**Zea mays Carboxypeptidase (LOC100279978) [B6TQW0]**

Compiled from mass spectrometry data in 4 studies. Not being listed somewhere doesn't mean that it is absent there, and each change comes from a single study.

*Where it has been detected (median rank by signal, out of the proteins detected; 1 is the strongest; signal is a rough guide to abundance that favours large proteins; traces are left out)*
- leaf  #380 of 1700 (1 study)
- root  #650 of 3700 (2 studies, 640 to 660)
- root (Zea mays with Herbaspirillum seropedicae)  #570 of 1000 (1 study)